== yneF, UPF0154 protein YneF, Bacillus subtilis ==

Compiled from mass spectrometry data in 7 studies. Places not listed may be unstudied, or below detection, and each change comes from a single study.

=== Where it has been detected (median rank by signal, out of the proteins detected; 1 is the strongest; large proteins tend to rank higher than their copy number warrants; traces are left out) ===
* cultured cells; #230 of 1700 (4 studies, 140 to 300)
* pellicle biofilm; #710 of 2500 (1 study)
* spores; #720 of 1800 (1 study)

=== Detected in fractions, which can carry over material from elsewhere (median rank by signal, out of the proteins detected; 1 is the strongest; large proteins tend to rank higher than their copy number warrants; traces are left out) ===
* cultured cells, cytosol; #300 of 1100 (1 study)

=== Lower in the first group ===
* Bacillus subtilis PY79 wild-type cells | 3% ethanol (60 min) vs untreated | 4x (n=3)
* Bacillus subtilis 168 cells grown in LB | transition phase vs late exponential phase, wild type | 1.7x (n=4)
* pellicle biofilm of Bacillus subtilis NCIB 3610 | 20 h vs 8 h of biofilm growth | 1.7x (n=3)